PC 39:8

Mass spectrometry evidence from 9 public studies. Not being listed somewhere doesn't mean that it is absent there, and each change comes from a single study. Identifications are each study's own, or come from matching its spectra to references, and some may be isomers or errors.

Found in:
skeletal muscle (Mus musculus) [2 studies]
blood plasma (Homo sapiens) [1 study]
blood serum (Homo sapiens) [1 study]
22Rv1 cells (Homo sapiens) [1 study]
ear skin (Mus musculus) [1 study]
sciatic nerve (Mus musculus) [1 study]
cerebral cortex (Mus musculus) [1 study]
liver (Mus musculus) [1 study]
kidney (Mus musculus) [1 study]
lung (Mus musculus) [1 study]
blood plasma (Rattus norvegicus) [1 study]
supraspinatus muscle (Rattus norvegicus) [1 study]

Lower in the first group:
cerebral cortex of male C57BL/6J mice; aged (112 weeks) vs young (8 weeks): 1.5x (n=5)
tibialis anterior muscle of mice; mdx/mTR vs wild type: 3x (n=6)